# Human blood monocytes differentiated into M1 macrophages compared with fresh monocytes (1 to 457 of 914)

CD14+ monocytes from healthy blood donors were compared fresh and after differentiation in culture into M1 macrophages, the classically activated, pro-inflammatory type. M1 macrophages are usually generated with interferon-gamma and bacterial lipopolysaccharide.

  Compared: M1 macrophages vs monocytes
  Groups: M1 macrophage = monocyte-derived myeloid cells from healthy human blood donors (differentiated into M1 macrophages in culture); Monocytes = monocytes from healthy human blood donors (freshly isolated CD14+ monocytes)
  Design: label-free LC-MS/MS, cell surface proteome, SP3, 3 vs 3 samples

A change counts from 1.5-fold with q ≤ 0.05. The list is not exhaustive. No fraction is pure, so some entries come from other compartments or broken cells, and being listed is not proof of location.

Of 2907 proteins tested, 467 were higher and 447 lower in “M1 macrophage” than in “Monocytes”.

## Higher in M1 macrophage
  GBP5: 9000-fold, 2/2 agree
  TFRC: 180-fold, 3/3 agree
  CYP27A1: 170-fold, 3/3 agree
  TGM2: 140-fold, 3/3 agree
  GPNMB: 61-fold, 2/2 agree
  NES: 57-fold, 3/3 agree
  CD9: 55-fold, 2/2 agree
  FABP4: 53-fold, 3/3 agree
  GBP1: 50-fold, 3/3 agree
  TNS3: 41-fold, 3/3 agree
  APOL3: 37-fold, 2/2 agree
  PI4K2A: 34-fold, 3/3 agree
  ICAM1: 33-fold, 2/2 agree
  APOL2: 27-fold, 3/3 agree
  MX1: 26-fold, 3/3 agree
  NCEH1: 25-fold, 3/3 agree
  MYO1E: 24-fold, 3/3 agree
  MRC1: 21-fold, 3/3 agree
  HLA-DPB1: 18-fold, 3/3 agree
  SOD2: 18-fold, 3/3 agree
  CSTB: 17-fold, 3/3 agree
  ALDH1A1: 16-fold, 3/3 agree
  FTL: 16-fold, 3/3 agree
  IL1RN: 16-fold, 2/2 agree
  SCARB2: 16-fold, 3/3 agree
  TRPV2: 14-fold, 3/3 agree
  GBA1: 14-fold, 3/3 agree
  HLA-DQB1: 13-fold, 3/3 agree
  LMNA: 13-fold, 3/3 agree
  GM2A: 13-fold, 3/3 agree
  CALU: 12-fold, 2/2 agree
  GCLC: 12-fold, 3/3 agree
  ACOT2: 12-fold, 3/3 agree
  LGALS3: 11-fold, 3/3 agree
  GLS: 11-fold, 3/3 agree
  FABP3: 11-fold, 2/2 agree
  STAT1: 11-fold, 3/3 agree
  FTH1: 11-fold, 3/3 agree
  MACF1: 10-fold, 3/3 agree
  CMPK2: 10-fold, 2/2 agree
  WARS1: 10-fold, 3/3 agree
  ITPR1: 9.9-fold, 3/3 agree
  GOLGB1: 9.3-fold, 3/3 agree
  SPAG9: 9.2-fold, 3/3 agree
  PLD3: 9.1-fold, 3/3 agree
  CTSD: 9-fold, 3/3 agree
  TAP1: 8.6-fold, 3/3 agree
  TUBB6: 8.6-fold, 3/3 agree
  GBP2: 8.5-fold, 3/3 agree
  KYNU: 8.5-fold, 3/3 agree
  CAMK2D: 8.5-fold, 3/3 agree
  PTPN1: 8.3-fold, 3/3 agree
  PC: 8.3-fold, 2/2 agree
  HLA-DRA: 8.2-fold, 3/3 agree
  LIPA: 8.2-fold, 2/2 agree
  RMDN3: 8.1-fold, 2/2 agree
  TAPBP: 8-fold, 3/3 agree
  AK4: 8-fold, 3/3 agree
  ABHD12: 7.9-fold, 2/2 agree
  GLA: 7.9-fold, 2/2 agree
  ERAP2: 7.7-fold, 2/2 agree
  ATOX1: 7.6-fold, 3/3 agree
  FUCA1: 7.6-fold, 3/3 agree
  LAP3: 7.6-fold, 3/3 agree
  INF2: 7.4-fold, 3/3 agree
  EVL: 7.3-fold, 3/3 agree
  IFI30: 7.1-fold, 3/3 agree
  NUCB1: 7-fold, 3/3 agree
  ATP6V0A1: 7-fold, 3/3 agree
  ASPH: 6.8-fold, 3/3 agree
  APOE: 6.7-fold, 3/3 agree
  CTSB: 6.5-fold, 3/3 agree
  NAMPT: 6.4-fold, 3/3 agree
  MYOF: 6.3-fold, 3/3 agree
  ACBD5: 6.2-fold, 2/2 agree
  FABP5: 6.2-fold, 3/3 agree
  PPT1: 6.1-fold, 3/3 agree
  RFTN1: 6-fold, 2/2 agree
  BCAP31: 5.9-fold, 3/3 agree
  VAT1: 5.8-fold, 3/3 agree
  HLA-DRB1: 5.8-fold, 3/3 agree
  MYO5A: 5.8-fold, 3/3 agree
  TAP2: 5.7-fold, 3/3 agree
  LGALS9: 5.7-fold, 3/3 agree
  PLOD3: 5.6-fold, 3/3 agree
  PNPLA6: 5.6-fold, 3/3 agree
  NLN: 5.6-fold, 3/3 agree
  SLC3A2: 5.6-fold, 3/3 agree
  FBP1: 5.5-fold, 3/3 agree
  HLA-A: 5.4-fold, 3/3 agree
  UGDH: 5.4-fold, 3/3 agree
  GALM: 5.4-fold, 3/3 agree
  ACSL1: 5.3-fold, 3/3 agree
  RAB1A: 5.3-fold, 3/3 agree
  VWA8: 5.3-fold, 3/3 agree
  ACOX1: 5.2-fold, 2/2 agree
  NUFIP2: 5.2-fold, 3/3 agree
  AMPD3: 5.2-fold, 2/2 agree
  RDX: 5.2-fold, 3/3 agree
  DMXL2: 5.2-fold, 3/3 agree
  MPP1: 5.1-fold, 3/3 agree
  TXLNA: 5.1-fold, 2/2 agree
  EPB41L2: 5-fold, 3/3 agree
  PCM1: 5-fold, 3/3 agree
  MARCKS: 4.9-fold, 3/3 agree
  ISG15: 4.9-fold, 2/2 agree
  NPC1: 4.8-fold, 2/2 agree
  ACO1: 4.7-fold, 3/3 agree
  PARP14: 4.7-fold, 3/3 agree
  AAK1: 4.7-fold, 2/2 agree
  PCK2: 4.7-fold, 3/3 agree
  EPHX1: 4.6-fold, 3/3 agree
  GNS: 4.6-fold, 3/3 agree
  WDFY4: 4.6-fold, 3/3 agree
  TWF1: 4.6-fold, 2/2 agree
  SAMD9L: 4.5-fold, 2/2 agree
  P2RX4: 4.4-fold, 3/3 agree
  LSS: 4.4-fold, 2/2 agree
  CPM: 4.4-fold, 3/3 agree
  TXN: 4.3-fold, 3/3 agree
  UBAP2L: 4.3-fold, 3/3 agree
  ARHGAP18: 4.2-fold, 3/3 agree
  H6PD: 4.2-fold, 3/3 agree
  CD38: 4.2-fold, 3/3 agree
  STX12: 4.2-fold, 3/3 agree
  IFIH1: 4.1-fold, 2/2 agree
  MAP7D1: 4.1-fold, 3/3 agree
  SRC: 4.1-fold, 3/3 agree
  ACOT7: 4.1-fold, 3/3 agree
  RDH11: 4-fold, 3/3 agree
  SUMF2: 4-fold, 3/3 agree
  CAPG: 4-fold, 3/3 agree
  HM13: 3.9-fold, 3/3 agree
  ITGAX: 3.9-fold, 3/3 agree
  RABGGTA: 3.9-fold, 3/3 agree
  HLA-B: 3.9-fold, 3/3 agree
  PBDC1: 3.9-fold, 3/3 agree
  SLC25A13: 3.8-fold, 3/3 agree
  PABPC4: 3.8-fold, 2/2 agree
  PRDX1: 3.8-fold, 3/3 agree
  ABCD1: 3.7-fold, 3/3 agree
  CORO1B: 3.7-fold, 3/3 agree
  ERGIC1: 3.7-fold, 3/3 agree
  CTNND1: 3.7-fold, 2/2 agree
  LACTB: 3.7-fold, 3/3 agree
  ACOT13: 3.6-fold, 3/3 agree
  SQOR: 3.6-fold, 3/3 agree
  DPP9: 3.6-fold, 3/3 agree
  TAX1BP3: 3.6-fold, 2/2 agree
  MVD: 3.6-fold, 2/2 agree
  PDLIM5: 3.6-fold, 3/3 agree
  CA2: 3.6-fold, 3/3 agree
  LGALS3BP: 3.6-fold, 2/2 agree
  ABCC1: 3.6-fold, 2/2 agree
  SLC27A1: 3.5-fold, 2/2 agree
  ATP6AP2: 3.5-fold, 2/2 agree
  HLA-C: 3.5-fold, 3/3 agree
  GNA13: 3.5-fold, 3/3 agree
  NUB1: 3.5-fold, 3/3 agree
  SEC22B: 3.5-fold, 3/3 agree
  HSD17B4: 3.5-fold, 3/3 agree
  UAP1L1: 3.5-fold, 3/3 agree
  DBI: 3.4-fold, 3/3 agree
  ASAH1: 3.4-fold, 3/3 agree
  KIF2A: 3.4-fold, 2/2 agree
  PFKP: 3.4-fold, 3/3 agree
  RHEB: 3.3-fold, 3/3 agree
  RAB18: 3.3-fold, 3/3 agree
  MAP4: 3.3-fold, 3/3 agree
  ITGA5: 3.3-fold, 3/3 agree
  TP53I3: 3.3-fold, 2/2 agree
  UTRN: 3.3-fold, 3/3 agree
  TEX264: 3.3-fold, 2/2 agree
  TMEM33: 3.3-fold, 3/3 agree
  SNCA: 3.2-fold, 2/2 agree
  HSD17B12: 3.2-fold, 3/3 agree
  VWA5A: 3.2-fold, 3/3 agree
  GNPDA1: 3.2-fold, 3/3 agree
  ABHD16A: 3.2-fold, 3/3 agree
  SGPL1: 3.2-fold, 3/3 agree
  LPXN: 3.2-fold, 3/3 agree
  ATP2A2: 3.2-fold, 3/3 agree
  PEX14: 3.2-fold, 2/2 agree
  MAN2B1: 3.1-fold, 3/3 agree
  ITGB1: 3.1-fold, 3/3 agree
  STOM: 3.1-fold, 3/3 agree
  HSPH1: 3.1-fold, 3/3 agree
  LY75: 3.1-fold, 3/3 agree
  PSMB5: 3.1-fold, 3/3 agree
  RALA: 3.1-fold, 3/3 agree
  CLIP1: 3.1-fold, 3/3 agree
  GFPT1: 3.1-fold, 3/3 agree
  CEP170: 3-fold, 3/3 agree
  PSAP: 3-fold, 3/3 agree
  RCN1: 3-fold, 3/3 agree
  PAIP1: 3-fold, 2/2 agree
  CLIC4: 3-fold, 3/3 agree
  LGALS8: 3-fold, 2/2 agree
  ATP6V1D: 3-fold, 3/3 agree
  REEP5: 3-fold, 2/2 agree
  STAT2: 3-fold, 3/3 agree
  ATP6V1G1/ATP6V1G2: 3-fold, 3/3 agree
  PML: 3-fold, 3/3 agree
  EML4: 2.9-fold, 3/3 agree
  GALE: 2.9-fold, 2/2 agree
  DNAJC3: 2.9-fold, 3/3 agree
  CLPTM1: 2.9-fold, 3/3 agree
  LAMP1: 2.9-fold, 3/3 agree
  ST13/ST13P5: 2.9-fold, 3/3 agree
  ADA: 2.9-fold, 3/3 agree
  CD44: 2.8-fold, 3/3 agree
  SLC17A5: 2.8-fold, 2/2 agree
  PALM2AKAP2: 2.8-fold, 2/2 agree
  VDAC1: 2.8-fold, 3/3 agree
  CNDP2: 2.8-fold, 3/3 agree
  PLBD2: 2.8-fold, 3/3 agree

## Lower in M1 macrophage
  CTSG: 530-fold, 2/2 agree
  MPO: 290-fold, 3/3 agree
  FCN1: 150-fold, 2/2 agree
  IGFBP2: 28-fold, 3/3 agree
  LYZ: 24-fold, 3/3 agree
  TLR2: 22-fold, 3/3 agree
  SERPINB10: 21-fold, 3/3 agree
  FN1: 15-fold, 3/3 agree
  DNAJC9: 15-fold, 3/3 agree
  ALOX5: 14-fold, 3/3 agree
  SERPINA3: 14-fold, 3/3 agree
  RAB44: 13-fold, 2/2 agree
  VRK1: 12-fold, 2/2 agree
  CD180: 12-fold, 2/2 agree
  S100A8: 10-fold, 3/3 agree
  CD14: 9.8-fold, 3/3 agree
  MEFV: 9.7-fold, 3/3 agree
  SELENOH: 9.4-fold, 3/3 agree
  HMGB2: 8.2-fold, 3/3 agree
  F13A1: 7.9-fold, 3/3 agree
  SULT1A4/SULT1A3: 7.3-fold, 3/3 agree
  HDHD5: 7-fold, 3/3 agree
  FEN1: 6.8-fold, 3/3 agree
  TNFAIP8L2: 6.6-fold, 3/3 agree
  S100A9: 6.5-fold, 3/3 agree
  MCM3: 6-fold, 2/2 agree
  STMN1: 5.9-fold, 3/3 agree
  NAIP: 5.9-fold, 3/3 agree
  PHGDH: 5.8-fold, 3/3 agree
  HABP2: 5.6-fold, 2/2 agree
  RAB3D: 5.5-fold, 3/3 agree
  RBP7: 5.4-fold, 3/3 agree
  STING1: 5.4-fold, 3/3 agree
  ICAM3: 5.4-fold, 3/3 agree
  H1-10: 5.4-fold, 3/3 agree
  H2BC13/H2BC14/H2BC15/…: 5.3-fold, 3/3 agree
  PDCD4: 5.2-fold, 3/3 agree
  MIB1: 5.2-fold, 2/2 agree
  IMPA2: 5.2-fold, 2/2 agree
  OTULINL: 5-fold, 3/3 agree
  SERPINB2: 4.9-fold, 3/3 agree
  KIF20B: 4.9-fold, 2/2 agree
  MNDA: 4.9-fold, 3/3 agree
  RIN3: 4.8-fold, 3/3 agree
  H2AZ2/H2AZ1: 4.8-fold, 3/3 agree
  ADD1: 4.8-fold, 3/3 agree
  MCM7: 4.6-fold, 2/2 agree
  TNFAIP8: 4.5-fold, 3/3 agree
  APAF1: 4.4-fold, 3/3 agree
  CORO1A: 4.4-fold, 3/3 agree
  TSNAX: 4.4-fold, 3/3 agree
  H1-5: 4.4-fold, 3/3 agree
  H2AC14/H2AC12/H2AJ/…: 4.3-fold, 3/3 agree
  DPYD: 4.3-fold, 3/3 agree
  GCA: 4.3-fold, 3/3 agree
  H2BC21/H2BC3/H2BC17/…: 4.2-fold, 3/3 agree
  NHERF1: 4.2-fold, 3/3 agree
  GIMAP1: 4.2-fold, 3/3 agree
  LRRK1: 4.2-fold, 3/3 agree
  TRMT6: 4.1-fold, 2/2 agree
  ARHGAP45: 4.1-fold, 3/3 agree
  COX6C: 4.1-fold, 3/3 agree
  HADH: 4.1-fold, 3/3 agree
  H1-0: 4.1-fold, 3/3 agree
  ADD3: 4-fold, 2/2 agree
  RCSD1: 4-fold, 3/3 agree
  MCM6: 4-fold, 2/2 agree
  PLIN3: 4-fold, 3/3 agree
  RAB27A: 4-fold, 3/3 agree
  LMNB1: 4-fold, 3/3 agree
  DEF6: 4-fold, 3/3 agree
  PARP1: 4-fold, 3/3 agree
  COTL1: 3.8-fold, 3/3 agree
  SHOC2: 3.8-fold, 3/3 agree
  SMARCC1: 3.8-fold, 2/2 agree
  NUCB2: 3.8-fold, 3/3 agree
  PADI2: 3.8-fold, 3/3 agree
  FES: 3.8-fold, 3/3 agree
  SLC39A7: 3.8-fold, 2/2 agree
  RCC2: 3.7-fold, 3/3 agree
  NAAA: 3.6-fold, 3/3 agree
  COL6A1: 3.6-fold, 3/3 agree
  SH3KBP1: 3.6-fold, 3/3 agree
  TSPO: 3.6-fold, 3/3 agree
  RFC3: 3.5-fold, 3/3 agree
  SYNE3: 3.5-fold, 3/3 agree
  NASP: 3.5-fold, 3/3 agree
  CD36: 3.5-fold, 3/3 agree
  POLR2C: 3.5-fold, 2/2 agree
  DOK2: 3.5-fold, 3/3 agree
  DRAP1: 3.5-fold, 3/3 agree
  RANBP6: 3.5-fold, 2/2 agree
  SERPINB1: 3.5-fold, 3/3 agree
  GIMAP8: 3.5-fold, 3/3 agree
  LRRC8C: 3.4-fold, 2/2 agree
  SUN2: 3.4-fold, 3/3 agree
  COPS7B: 3.4-fold, 3/3 agree
  NIPBL: 3.4-fold, 3/3 agree
  GGH: 3.4-fold, 3/3 agree
  DNMT1: 3.4-fold, 2/2 agree
  TCEA1: 3.4-fold, 3/3 agree
  HSD17B11: 3.4-fold, 3/3 agree
  TAF15: 3.3-fold, 3/3 agree
  CBX5: 3.3-fold, 3/3 agree
  LBR: 3.3-fold, 3/3 agree
  TSN: 3.2-fold, 3/3 agree
  SMC3: 3.2-fold, 3/3 agree
  PUDP: 3.2-fold, 3/3 agree
  SMCHD1: 3.2-fold, 3/3 agree
  HEBP2: 3.2-fold, 3/3 agree
  PTMA: 3.2-fold, 3/3 agree
  BIN2: 3.2-fold, 3/3 agree
  TMPO: 3.2-fold, 3/3 agree
  PDS5B: 3.1-fold, 3/3 agree
  SMC1A: 3.1-fold, 3/3 agree
  CAT: 3.1-fold, 3/3 agree
  TUBA4A: 3.1-fold, 3/3 agree
  ADA2: 3.1-fold, 3/3 agree
  DIMT1: 3.1-fold, 2/2 agree
  ANP32B: 3.1-fold, 3/3 agree
  ARID1A: 3.1-fold, 3/3 agree
  NUCKS1: 3-fold, 3/3 agree
  MAPK14: 3-fold, 3/3 agree
  ASRGL1: 3-fold, 3/3 agree
  LHPP: 3-fold, 3/3 agree
  PGM1: 2.9-fold, 3/3 agree
  NUMA1: 2.9-fold, 3/3 agree
  PIK3CD: 2.9-fold, 3/3 agree
  CPSF6: 2.9-fold, 3/3 agree
  TUBGCP2: 2.9-fold, 3/3 agree
  BST2: 2.9-fold, 3/3 agree
  TELO2: 2.9-fold, 2/2 agree
  ABRACL: 2.9-fold, 3/3 agree
  SERPINB8: 2.9-fold, 3/3 agree
  TBC1D5: 2.9-fold, 3/3 agree
  USP3: 2.8-fold, 3/3 agree
  H1-4: 2.8-fold, 3/3 agree
  TGFBI: 2.8-fold, 3/3 agree
  MRPS27: 2.8-fold, 3/3 agree
  ARHGAP15: 2.8-fold, 2/2 agree
  HMGB3: 2.8-fold, 3/3 agree
  BRCC3: 2.8-fold, 2/2 agree
  SMARCE1: 2.8-fold, 3/3 agree
  RPA3: 2.8-fold, 3/3 agree
  SULT1A1: 2.8-fold, 3/3 agree
  LDHA: 2.8-fold, 3/3 agree
  XRCC6: 2.8-fold, 3/3 agree
  PYCARD: 2.7-fold, 3/3 agree
  ARHGEF1: 2.7-fold, 3/3 agree
  HNRNPA1/HNRNPA1L2: 2.7-fold, 3/3 agree
  HNRNPH2: 2.7-fold, 3/3 agree
  PRPS2: 2.7-fold, 3/3 agree
  ITGB3: 2.7-fold, 3/3 agree
  SIGLEC9: 2.7-fold, 3/3 agree
  SNRPD1: 2.7-fold, 3/3 agree
  LRRC25: 2.7-fold, 3/3 agree
  ARHGDIB: 2.7-fold, 3/3 agree
  RBM27: 2.7-fold, 2/2 agree
  IRAK3: 2.7-fold, 2/2 agree
  RBBP7: 2.7-fold, 3/3 agree
  SIN3A: 2.7-fold, 2/2 agree
  PIK3R1: 2.7-fold, 3/3 agree
  RPA2: 2.7-fold, 3/3 agree
  CWC15: 2.7-fold, 2/2 agree
  HMGB1: 2.7-fold, 3/3 agree
  SET/SETSIP: 2.7-fold, 3/3 agree
  HNMT: 2.6-fold, 3/3 agree
  CBX1: 2.6-fold, 3/3 agree
  EIF3M: 2.6-fold, 3/3 agree
  IRF2BP2: 2.6-fold, 3/3 agree
  TST: 2.6-fold, 3/3 agree
  RNASEH2A: 2.6-fold, 3/3 agree
  DCAKD: 2.6-fold, 2/2 agree
  RBPJ: 2.6-fold, 2/2 agree
  PCNA: 2.6-fold, 3/3 agree
  SUPT16H: 2.6-fold, 3/3 agree
  H4C1: 2.6-fold, 3/3 agree
  NUP85: 2.5-fold, 2/2 agree
  ARHGAP9: 2.5-fold, 3/3 agree
  UQCRFS1/UQCRFS1P1: 2.5-fold, 3/3 agree
  MGST3: 2.5-fold, 3/3 agree
  TAB1: 2.5-fold, 2/2 agree
  RAVER1: 2.5-fold, 3/3 agree
  PDP1: 2.5-fold, 2/2 agree
  PAFAH1B3: 2.5-fold, 3/3 agree
  COX5A: 2.5-fold, 3/3 agree
  RUVBL2: 2.5-fold, 3/3 agree
  COPG2: 2.5-fold, 3/3 agree
  RPS6KA4: 2.5-fold, 2/2 agree
  ARHGAP1: 2.5-fold, 3/3 agree
  ARHGAP4: 2.5-fold, 3/3 agree
  CRLF3: 2.5-fold, 3/3 agree
  NPEPL1: 2.5-fold, 2/2 agree
  ADISSP: 2.5-fold, 3/3 agree
  NBEAL2: 2.5-fold, 3/3 agree
  SMARCA2: 2.5-fold, 3/3 agree
  SRRM1: 2.5-fold, 3/3 agree
  ARHGEF40: 2.5-fold, 3/3 agree
  PPIE: 2.5-fold, 2/2 agree
  HNRNPD: 2.5-fold, 3/3 agree
  GRK6: 2.5-fold, 3/3 agree
  ARAF: 2.4-fold, 2/2 agree
  BOD1L1: 2.4-fold, 3/3 agree
  DAZAP1: 2.4-fold, 3/3 agree
  DYSF: 2.4-fold, 3/3 agree
  CELF2: 2.4-fold, 3/3 agree
  AQR: 2.4-fold, 2/2 agree
  SNRPD3: 2.4-fold, 3/3 agree
  SCAF11: 2.4-fold, 3/3 agree
  TPCN1: 2.4-fold, 2/2 agree
  IGF2BP2: 2.4-fold, 3/3 agree
  TARDBP: 2.4-fold, 3/3 agree
  PREX1: 2.4-fold, 3/3 agree
  PSPC1: 2.4-fold, 3/3 agree
  RAB24: 2.3-fold, 3/3 agree

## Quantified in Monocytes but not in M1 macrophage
  S100A12: 3/3 replicates
  PRTN3: 3/3 replicates
  AZU1: 3/3 replicates
  VCAN: 3/3 replicates
  GIMAP7: 3/3 replicates
  MCM2: 3/3 replicates
  MCEMP1: 3/3 replicates
  SMC2: 3/3 replicates
  S100P: 3/3 replicates
  RASGRP2: 3/3 replicates
  RNASEH2B: 3/3 replicates
  TRAF3IP3: 3/3 replicates
  BPI: 3/3 replicates
  FGD3: 3/3 replicates
  CACNA2D1: 3/3 replicates
  CR1: 3/3 replicates
  MPEG1: 3/3 replicates
  MCM5: 3/3 replicates
  KBTBD11: 3/3 replicates
  RNASE2: 3/3 replicates
  COL2A1: 3/3 replicates
  CD101: 3/3 replicates
  WDFY2: 3/3 replicates
  LTB4R: 3/3 replicates
  SORL1: 3/3 replicates
  MT-ND4: 3/3 replicates

The interferon-induced proteins GBP5, GBP1, APOL3, MX1 and ICAM1 rise strongly, as expected for classical activation. Monocyte proteins such as S100A8, S100A9, FCN1, CD14 and lysozyme fall, as do the granule enzymes myeloperoxidase and cathepsin G. Much of this change is shared by every monocyte-derived cell type here, so it largely reflects days of differentiation in culture compared with fresh cells rather than M1 polarization alone.